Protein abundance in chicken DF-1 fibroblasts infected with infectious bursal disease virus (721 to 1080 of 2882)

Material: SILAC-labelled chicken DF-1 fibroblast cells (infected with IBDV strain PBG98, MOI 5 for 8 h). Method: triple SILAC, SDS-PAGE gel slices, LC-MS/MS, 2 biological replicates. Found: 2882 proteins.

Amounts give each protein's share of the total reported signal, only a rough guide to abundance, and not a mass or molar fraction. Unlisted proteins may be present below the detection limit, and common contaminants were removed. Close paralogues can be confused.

id	protein	amount (ppm)
AK1	Adenylate kinase isoenzyme 1	130
XP_422695.6	procollagen-lysine,2-oxoglutarate 5-dioxygenase 2 isoform X2	130
XP_015156941.3	oxysterol-binding protein 1 isoform X2	130
NP_001264341.1	regulator of microtubule dynamics protein 1	120
XP_046757759.1	serine/threonine-protein phosphatase 2A activator isoform X1	120
XP_420593.1	lysosome membrane protein 2	120
XP_416493.5	cystatin-A	120
XP_040507491.1	U5 small nuclear ribonucleoprotein 200 kDa helicase	120
XP_040511909.1	thioredoxin-like protein 1 isoform X2	120
XP_046799518.1	glutaminase kidney isoform, mitochondrial isoform X3	120
XP_015152697.1	F-box only protein 6 isoform X1	120
XP_015136509.1	ATP-binding cassette sub-family F member 2 isoform X1	120
XP_015128148.2	ribosomal protein S6 kinase alpha-3 isoform X2	120
XP_421963.2	alpha-aspartyl dipeptidase	120
LMF2	Lipase maturation factor 2	120
XP_417846.2	porphobilinogen deaminase isoform X2	120
XP_418878.3	cullin-1 isoform X1	120
RPLP1	Large ribosomal subunit protein P1	120
XP_015154207.2	importin-9	120
XP_001236427.2	hepatoma-derived growth factor	120
XP_418430.2	protein NDRG1 isoform X2	120
NP_001012932.1	signal transducer and activator of transcription 1-alpha/beta	120
NP_001006566.1	dihydropteridine reductase	120
XPO7	Exportin-7	120
NP_001001531.1	RNA-binding protein FUS	120
XP_416605.3	mitochondrial import receptor subunit TOM70	120
XP_015139093.1	protein enabled homolog isoform X16	120
NP_001186337.1	thioredoxin-related transmembrane protein 4 precursor	120
XP_046755362.1	nuclear transport factor 2 isoform X1	120
NP_001073190.2	dynamin-1-like protein	120
NP_001025742.2	SUMO-activating enzyme subunit 2	120
XP_046760678.1	tropomyosin alpha-4 chain isoform X4	120
XP_025001578.1	methylthioribose-1-phosphate isomerase	120
SDHA	Succinate dehydrogenase [ubiquinone] flavoprotein subunit, mitochondrial	120
NP_001007887.1	AP-1 complex subunit mu-1	120
NP_001186382.1	thrombospondin-1 precursor	120
ANP32E	Acidic leucine-rich nuclear phosphoprotein 32 family member E	120
NP_001026705.3	electron transfer flavoprotein-ubiquinone oxidoreductase, mitochondrial	120
XP_423130.5	diphosphomevalonate decarboxylase	120
NP_001025969.1	glutamine amidotransferase-like class 1 domain-containing protein 3A, mitochondrial	120
NP_001280240.1	V-type proton ATPase subunit d 1	120
XP_004943764.3	chondroitin sulfate proteoglycan 4	120
ARL6IP5	PRA1 family protein 3	120
XP_414548.2	FAS-associated factor 2	120
SRSF2	Serine/arginine-rich splicing factor 2	110
XP_416138.4	early endosome antigen 1 isoform X2	110
XP_425648.3	endonuclease domain-containing 1 protein	110
ATP2A2	Sarcoplasmic/endoplasmic reticulum calcium ATPase 2	110
ST13	Hsc70-interacting protein	110
XP_046798323.1	catenin delta-1 isoform X1	110
XP_046796196.1	C-terminal-binding protein 1 isoform X5	110
NP_001384250.1	RNA transcription, translation and transport factor protein isoform 1	110
MBNL1	Muscleblind-like protein 1	110
NP_001027533.1	developmentally-regulated GTP-binding protein 1	110
XP_421968.3	dnaJ homolog subfamily C member 10	110
XP_421932.5	NIF3-like protein 1	110
NP_001025884.2	protein NipSnap homolog 2	110
XP_418561.7	isopentenyl-diphosphate Delta-isomerase 1	110
NP_001034366.2	signal recognition particle receptor subunit alpha	110
XP_015142603.2	EH domain-containing protein 4 isoform X1	110
XP_419245.5	aminopeptidase B isoform X1	110
NP_001244226.1	small ribosomal subunit protein eS10	110
XP_040508685.1	peptidyl-prolyl cis-trans isomerase FKBP5 isoform X1	110
NP_990393.2	alpha-2-macroglobulin receptor-associated protein precursor	110
XP_046794331.1	UTP--glucose-1-phosphate uridylyltransferase isoform X1	110
XP_421848.2	PTB domain-containing engulfment adapter protein 1 isoform X8	110
XP_046754519.1	calcium-binding protein 39	110
NP_001033782.2	phosphoglucomutase-1	110
LRRC59	Leucine-rich repeat-containing protein 59	110
DDB1	DNA damage-binding protein 1	110
XP_015153697.1	ATP synthase subunit g, mitochondrial	110
NP_001034400.1	COP9 signalosome complex subunit 5	110
XP_424693.2	calcium load-activated calcium channel isoform X1	110
XP_015148613.1	protein SEC13 homolog isoform X1	110
XP_004942042.1	CWF19-like protein 1	110
XP_415742.5	rabankyrin-5 isoform X1	110
XP_417010.5	LIM domain only protein 7 isoform X2	110
NP_001012849.2	double-stranded RNA-binding protein Staufen homolog 1 isoform 1	110
HPRT1	Hypoxanthine-guanine phosphoribosyltransferase	110
XP_015155849.1	coatomer subunit zeta-1 isoform X2	110
NP_001378926.1	eukaryotic translation initiation factor 3 subunit K	110
XP_416459.2	beta-parvin isoform X1	110
XP_004935674.2	monofunctional C1-tetrahydrofolate synthase, mitochondrial isoform X1	110
XP_046755479.1	AP-1 complex subunit gamma-1 isoform X1	110
XP_425690.2	RNA-binding protein 39 isoform X1	110
XP_040513146.2	G protein pathway suppressor 2 isoform X4	100
XP_046797628.1	NADH dehydrogenase [ubiquinone] iron-sulfur protein 3, mitochondrial isoform X2	100
NP_001185577.1	cystatin B (stefin B)	100
NP_001012562.1	pyruvate dehydrogenase E1 component subunit alpha, somatic form, mitochondrial precursor	100
NP_001007957.1	transmembrane emp24 domain-containing protein 5 precursor	100
XP_040513173.1	N-alpha-acetyltransferase 10, partial	100
XP_040505230.1	long-chain fatty acid transport protein 4	100
NP_001073222.1	tumor protein D52	100
MCMBP	Mini-chromosome maintenance complex-binding protein	100
XP_015155007.1	proteasome subunit beta type-3	100
IARS2	Isoleucine--tRNA ligase, mitochondrial	100
XP_004945011.1	sequestosome-1 isoform X4	100
XP_046757007.1	dehydrogenase/reductase SDR family member 7B isoform X2	100
CAV1	Caveolin-1	100
NP_001186786.1	cyclin-dependent kinase 2	100
XP_025002444.2	E3 SUMO-protein ligase RanBP2 isoform X1	100
NP_001006447.2	COP9 signalosome complex subunit 4	100
XP_421794.5	SEC23-interacting protein	100
NP_989542.2	superoxide dismutase	100
XP_423931.6	galactose mutarotase	100
NP_001026753.1	proteasome inhibitor PI31 subunit	99
EMC1	ER membrane protein complex subunit 1	98
NP_001383569.1	NADH-ubiquinone oxidoreductase 75 kDa subunit, mitochondrial	98
SPCS3	Signal peptidase complex subunit 3	98
XP_040558593.1	proliferation marker protein Ki-67 isoform X3	98
XP_046760158.1	peptidyl-prolyl cis-trans isomerase-like 1 isoform X2	98
XP_015155439.3	microtubule-associated protein 1S	98
XP_015130897.1	protein SGT1 homolog isoform X1	98
STAT3	Signal transducer and activator of transcription 3	98
XP_040540714.1	protein disulfide-isomerase TMX3 isoform X2	98
NP_001025975.1	eukaryotic translation initiation factor 1A, X-chromosomal	97
S100A6	Protein S100-A6	97
NP_001034578.1	vesicle-associated membrane protein 3	97
NP_001336990.1	interferon-induced transmembrane protein 3	97
NP_001074334.2	sorcin isoform a	97
NP_001305959.1	transmembrane emp24 domain-containing protein 7 precursor	97
THYN1	Thymocyte nuclear protein 1	97
RDX	Radixin	96
XP_015138437.3	protein LYRIC isoform X3	96
NP_989848.1	structural maintenance of chromosomes protein 3	95
NP_001384565.1	phenylalanine--tRNA ligase alpha subunit	95
XP_046761033.1	SUMO-activating enzyme subunit 1 isoform X1	95
XP_420335.2	cullin-4B	94
XP_003643140.1	hydroxysteroid dehydrogenase-like protein 2	94
XP_415925.1	thioredoxin domain-containing protein 17	93
XP_025000259.1	EH domain-containing protein 2	93
XP_004940204.1	kinesin light chain 4 isoform X2	93
NP_001026767.2	COP9 signalosome complex subunit 2	93
NP_990737.2	Y-box-binding protein 3	92
XP_427969.6	synaptic vesicle membrane protein VAT-1 homolog-like isoform X2	91
XP_046799027.1	transmembrane 9 superfamily member 3 isoform X2	91
XP_025008152.1	putative methyltransferase DDB_G0268948	90
NP_001264041.1	large ribosomal subunit protein mL46	90
NP_001012893.1	saccharopine dehydrogenase-like oxidoreductase	90
MARCKS	Myristoylated alanine-rich C-kinase substrate	90
XP_046795538.1	sorting and assembly machinery component 50 homolog isoform X1	89
NP_001026385.1	glia maturation factor beta	89
XP_046756699.1	exportin-6 isoform X3	89
NP_001006160.2	oxidized purine nucleoside triphosphate hydrolase	89
H4-I	Histone H4	89
XP_046754380.1	60S ribosomal protein L35a isoform X1	88
XP_015128065.2	inositol polyphosphate 1-phosphatase isoform X2	88
XP_046757980.1	COP9 signalosome complex subunit 1 isoform X1	88
XP_040509937.1	transforming growth factor beta activator LRRC32	88
XP_046796527.1	acyl-coenzyme A thioesterase 9, mitochondrial isoform X3	88
XP_025003927.1	CYFIP-related Rac1 interactor B isoform X3	88
XP_425692.4	glutathione synthetase	87
XP_421751.3	xaa-Pro aminopeptidase 1	86
XP_046757469.1	valine--tRNA ligase-like, partial	86
XP_040561828.1	28S ribosomal protein S22, mitochondrial isoform X3	86
NP_989723.2	glycogen phosphorylase, liver form	85
NP_001006441.1	membrane-associated progesterone receptor component 2	85
NP_001264273.1	small ribosomal subunit protein eS24 isoform 3	85
XP_421193.1	retinol dehydrogenase 12	84
XP_417247.3	signal peptidase complex subunit 2 isoform X1	84
XP_015134204.2	nucleolar RNA helicase 2	84
XP_003642240.1	translation initiation factor eIF-2B subunit alpha	84
NP_001012625.1	sorting nexin-2	83
NP_001026285.1	chloride intracellular channel protein 2	83
XP_040561524.1	GMP synthase [glutamine-hydrolyzing] isoform X1	83
XP_040513169.1	proteolipid protein 2	83
XP_040510802.1	extended synaptotagmin-1 isoform X1	83
XP_046795274.1	microsomal glutathione S-transferase 1 isoform X1	83
ADH1	Alcohol dehydrogenase 1	83
XP_414981.2	coatomer subunit gamma-2 isoform X2	83
XP_046770733.1	nuclear pore complex protein Nup205 isoform X2	82
XP_040510840.1	eukaryotic translation initiation factor 4B isoform X5	82
NP_001006408.1	sorting nexin-3	82
NP_001264845.2	mRNA turnover protein 4 homolog	82
XP_046794875.1	ras-related protein Rab-23 isoform X1	82
XP_004944119.1	enhancer of mRNA-decapping protein 4 isoform X2	81
XP_040553349.1	liprin-beta-1 isoform X10	81
XP_015134943.1	far upstream element-binding protein 3 isoform X5	81
XP_046781401.1	epidermal retinol dehydrogenase 2 isoform X1	81
XP_004935237.1	programmed cell death protein 6 isoform X1	81
XP_004936715.1	cAMP-dependent protein kinase catalytic subunit beta isoform X11	80
SKP1	S-phase kinase-associated protein 1	80
SCP2	Sterol carrier protein 2	80
NP_001074333.2	Golgi SNAP receptor complex member 2	80
NP_001034405.1	beta-glucuronidase precursor	80
XP_420732.1	transmembrane protein 33	80
PSAP	Prosaposin	80
XP_046780308.1	exocyst complex component 2 isoform X2	80
SNRPB	Small nuclear ribonucleoprotein-associated protein B'	80
NP_001376436.1	MOB kinase activator 1B	79
NT5C2	Cytosolic purine 5'-nucleotidase	79
XP_422831.3	acetyl-coenzyme A transporter 1	79
ACP1	Low molecular weight phosphotyrosine protein phosphatase	79
NP_001264466.1	glutathione S-transferase 3, mitochondrial	79
XP_001232214.3	39S ribosomal protein L12, mitochondrial	79
XP_015132222.1	alpha-1,6-mannosyl-glycoprotein 2-beta-N-acetylglucosaminyltransferase	79
NP_001026087.1	methylosome protein WDR77	79
NP_001012612.2	Golgi reassembly-stacking protein 2	79
XP_040511595.1	NAD-dependent malic enzyme, mitochondrial isoform X1	78
XP_040508521.1	interleukin enhancer-binding factor 2 isoform X1	78
XP_003640457.1	DCC-interacting protein 13-beta	78
HPCAL1	Hippocalcin-like protein 1	78
XP_015130124.1	RNA-binding protein 8A	78
XP_415704.3	nuclear protein localization protein 4 homolog	77
NP_001269159.2	nucleoside diphosphate kinase 3 precursor	77
XP_421292.1	activator of 90 kDa heat shock protein ATPase homolog 1	77
XP_040520949.1	probable ubiquitin carboxyl-terminal hydrolase FAF-X isoform X4	77
XP_415233.1	crk-like protein	77
NP_001006378.2	vacuolar protein sorting-associated protein 4B	77
XP_414440.3	ADP-ribosylation factor-like protein 8B isoform X1	76
NP_001025739.3	lysophosphatidylcholine acyltransferase 2	76
COL6A2	Collagen alpha-2(VI) chain	76
NP_001006204.1	signal recognition particle subunit SRP68	76
XP_040559147.1	nucleolar RNA helicase 2 isoform X2	76
XP_015139115.1	delta(14)-sterol reductase LBR isoform X3	76
NP_001026323.1	alcohol dehydrogenase class-3	75
XP_001232935.1	splicing factor 3A subunit 3	75
XP_418192.4	cactin	75
ITPA	Inosine triphosphate pyrophosphatase	75
XP_004937514.1	MICOS complex subunit MIC19 isoform X4	75
XP_422085.1	ras-related protein Ral-B	75
RER1	Protein RER1	75
UGDH	UDP-glucose 6-dehydrogenase	75
XP_421073.2	FAS-associated death domain protein	75
NP_001264603.1	cleavage and polyadenylation specificity factor subunit 5	74
NP_001006453.2	acid ceramidase precursor	74
NP_001382921.1	dihydrolipoyllysine-residue succinyltransferase component of 2-oxoglutarate dehydrogenase complex, mitochondrial	74
XP_421903.3	caveolae-associated protein 2	73
XP_424846.3	phosphoserine aminotransferase isoform X1	73
NP_001006443.1	ADP/ATP translocase 1	73
XP_046754369.1	D-beta-hydroxybutyrate dehydrogenase, mitochondrial isoform X1	73
XP_015155803.1	tubulin alpha-1B chain	73
XP_015151519.2	phosphatidylinositol transfer protein alpha isoform	73
XP_015138839.1	spectrin beta chain, non-erythrocytic 1 isoform X4	72
XP_004948504.1	plasma membrane calcium-transporting ATPase 4 isoform X5	72
XP_046795900.1	caldesmon isoform X11	72
XP_040508547.1	cystathionine beta-synthase-like protein isoform X4	72
XP_046797590.1	CD151 antigen isoform X1	72
NP_001264809.1	small ribosomal subunit protein uS14	72
DNAJC3	DnaJ homolog subfamily C member 3	72
NP_001025722.2	LRP chaperone MESD precursor	72
XP_015130643.1	syntaxin-2 isoform X2	72
P32882	Tubulin beta-2 chain	71
XP_046757103.1	coronin-1C isoform X2	71
XP_046755378.1	solute carrier family 12 member 4 isoform X2	71
CDH2	Cadherin-2	71
XP_015128500.4	copper chaperone for superoxide dismutase	71
NP_001012827.2	TBC1 domain family member 15	70
NP_001026597.2	osteoclast-stimulating factor 1	70
P3H1	Prolyl 3-hydroxylase 1	70
PXN	Paxillin	70
XP_004948460.2	prefoldin subunit 2 isoform X1	70
NP_001264937.1	dnaJ homolog subfamily C member 5	70
BLMH	Bleomycin hydrolase	70
XP_040558784.1	uncharacterized protein LOC770653	70
CPSF6	Cleavage and polyadenylation specificity factor subunit 6	70
NP_001383307.1	small nuclear ribonucleoprotein Sm D3	69
NP_001025780.2	clathrin light chain B isoform 2	69
NP_001026639.2	phosphomannomutase 2	69
NP_001026643.2	splicing factor 3A subunit 1	69
SBDS	Ribosome maturation protein SBDS	69
NP_001244301.2	methionine--tRNA ligase, cytoplasmic	69
XP_046754157.1	protein O-glucosyltransferase 3 isoform X2	68
XP_046757724.1	26S proteasome non-ATPase regulatory subunit 5 isoform X1	68
NP_001180504.1	importin subunit alpha-4	68
XP_422784.3	actin-like protein 6A	67
NP_001025983.1	phosducin-like protein 3	67
XP_015135170.2	protein Niban 2 isoform X1	67
NP_001034352.3	ribosomal L1 domain-containing protein 1	67
XP_046757100.1	N-alpha-acetyltransferase 25, NatB auxiliary subunit isoform X3	67
XP_419137.1	gamma-soluble NSF attachment protein isoform X2	67
XP_046761056.1	RNA-binding protein 4B isoform X1	67
XP_417455.4	transmembrane 9 superfamily member 4	67
XP_040512890.1	metastasis-associated protein MTA2	67
NP_001035209.1	BRI3-binding protein precursor	67
XP_046796048.1	long-chain-fatty-acid--CoA ligase 1 isoform X1	66
NP_001006449.1	signal recognition particle subunit SRP72	66
XP_001232519.1	UDP-N-acetylglucosamine--peptide N-acetylglucosaminyltransferase 110 kDa subunit isoform X2	66
NP_001269270.2	glyoxalase domain-containing protein 4	66
XP_004941010.1	SWI/SNF-related matrix-associated actin-dependent regulator of chromatin subfamily A member 5 isoform X1	66
SMC2	Structural maintenance of chromosomes protein 2	66
NP_001384068.1	V-type proton ATPase subunit E 1	66
XP_429118.3	ATP synthase subunit alpha, mitochondrial isoform X1	66
CHORDC1	Cysteine and histidine-rich domain-containing protein 1	66
USP7	Ubiquitin carboxyl-terminal hydrolase 7	66
ATP1B3	Sodium/potassium-transporting ATPase subunit beta-3	65
NP_001006550.1	replication factor C subunit 4	65
XP_040512747.1	heterogeneous nuclear ribonucleoproteins C1/C2 isoform X1	65
XP_025006208.2	mannosyl-oligosaccharide glucosidase	65
XP_025001344.2	protein canopy homolog 2	65
XP_015155541.2	peptidyl-prolyl cis-trans isomerase FKBP8 isoform X3	65
XP_015144176.3	mitotic checkpoint protein BUB3 isoform X1	65
XP_046756376.1	transcription elongation regulator 1 isoform X12	65
NP_001383072.1	complement C3 precursor	65
MAGOH	Protein mago nashi homolog	65
NP_001006458.1	grpE protein homolog 1, mitochondrial	65
NP_001006271.2	succinate--CoA ligase	64
XP_040510897.1	kinesin heavy chain	64
NP_001073225.1	sorting nexin-6	64
XP_046782998.1	elongation factor 1-delta isoform X8	64
XP_046795724.1	N-alpha-acetyltransferase 50 isoform X1	64
NP_001026558.2	isocitrate dehydrogenase	64
XP_425786.2	adenylate kinase 2, mitochondrial isoform X2	64
XP_015132406.1	protein phosphatase 1 regulatory subunit 7 isoform X2	63
XP_046790108.1	dol-P-Man:Man(7)GlcNAc(2)-PP-Dol alpha-1,6-mannosyltransferase isoform X1	63
XP_046759270.1	eukaryotic translation initiation factor 4 gamma 3 isoform X23	63
NP_001026459.1	delta(24)-sterol reductase	63
XP_015134833.1	syntaxin-binding protein 1 isoform X2	63
XP_040558090.1	protein sel-1 homolog 1 isoform X2	63
XP_417366.4	mitochondrial import receptor subunit TOM34	63
NP_989661.1	peptidyl-prolyl cis-trans isomerase FKBP1A	63
XP_040507309.1	E3 ubiquitin-protein ligase UBR4 isoform X5	63
NP_001025786.2	clathrin interactor 1	63
XP_419910.4	glutamate--cysteine ligase catalytic subunit isoform X1	63
XP_417405.4	40S ribosomal protein S21	63
NP_990274.1	peroxisomal multifunctional enzyme type 2	63
DDT	D-dopachrome decarboxylase	63
XP_015143119.1	striatin-3 isoform X3	63
SSRP1	FACT complex subunit SSRP1	62
NP_001265279.1	thymidylate kinase	62
XP_015155422.1	cold-inducible RNA-binding protein isoform X3	62
PGP	Glycerol-3-phosphate phosphatase	62
XP_015152800.3	serine/threonine-protein phosphatase 2A 55 kDa regulatory subunit B alpha isoform isoform X1	62
NP_001384304.1	cyclin-dependent kinase 6 isoform 2	61
XP_004938236.1	glycogen synthase kinase-3 beta isoform X4	61
XP_040516019.1	nuclear pore complex protein Nup98-Nup96 isoform X4	61
NP_001006475.2	enhancer of rudimentary homolog	61
XP_001232112.3	lon protease homolog, mitochondrial	61
NP_990221.2	stearoyl-CoA desaturase	61
NP_001264835.1	26S proteasome non-ATPase regulatory subunit 10	60
XP_046756942.1	lysosomal alpha-glucosidase isoform X2	60
XP_417754.1	four and a half LIM domains protein 3 isoform X3	60
XP_015139333.1	tubulin-specific chaperone C	60
RAB5B	Ras-related protein Rab-5B	60
NP_001026711.1	ubiquitin-conjugating enzyme E2 K	60
XP_015155690.3	UV excision repair protein RAD23 homolog A isoform X2	60
DAD1	Dolichyl-diphosphooligosaccharide--protein glycosyltransferase subunit DAD1	60
XP_040503468.1	BRCA2-interacting transcriptional repressor EMSY isoform X8	59
XP_025009146.1	fragile X mental retardation syndrome-related protein 1 isoform X4	59
NP_001305382.1	synaptogyrin-2	59
NP_989758.1	GDP-fucose protein O-fucosyltransferase 1 precursor	59
NP_990406.1	ubiquitin-ribosomal protein eL40 fusion protein	59
ACAC	Acetyl-CoA carboxylase	59
XP_040506661.1	mRNA export factor isoform X2	59
XP_046796765.1	nucleoporin p54 isoform X3	59
NP_001007491.1	apoptosis-inducing factor 1, mitochondrial	59
XP_015151715.2	band 4.1-like protein 1 isoform X3	59
XP_420313.3	calpain-6	59
NP_001006281.2	NADH dehydrogenase [ubiquinone] 1 alpha subcomplex subunit 9, mitochondrial	59
XP_040543177.1	small nuclear ribonucleoprotein Sm D1 isoform X2	58
XP_040502808.1	prefoldin subunit 1 isoform X4	58
XP_414824.5	serine hydroxymethyltransferase, cytosolic	58
XP_419481.1	lactoylglutathione lyase isoform X1	58
NP_001384376.1	59 kDa 2-5-oligoadenylate synthase-like protein	58
NP_001384779.1	NADH dehydrogenase [ubiquinone] 1 alpha subcomplex subunit 10, mitochondrial isoform 2	58
PDCD10	Programmed cell death protein 10	58
XP_004940194.2	thrombomodulin	57
XP_040556705.1	anoctamin-5 isoform X1	57
XP_418088.1	glycylpeptide N-tetradecanoyltransferase 1	57
XP_040512765.1	elongin-B	57